## NAE 21:1

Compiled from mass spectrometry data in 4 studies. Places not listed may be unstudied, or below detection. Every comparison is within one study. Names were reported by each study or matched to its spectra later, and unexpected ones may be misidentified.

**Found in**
  HCT116 cells (Homo sapiens); 1 study
  kidney (Mus musculus); 1 study
  lung (Mus musculus); 1 study
  liver (Mus musculus); 1 study
  brain (Mus musculus); 1 study

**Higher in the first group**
  human HCT 116 colon carcinoma cells; outer layer of 3D spheroid vs 2D monolayer: 5.9-fold (n=4)

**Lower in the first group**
  liver of female fat-1 transgenic mice fed a high-fat diet; ethanol binge (5 g/kg, 9 h) vs saline, fat-1 mice on a high-fat diet: 1.6-fold (n=7)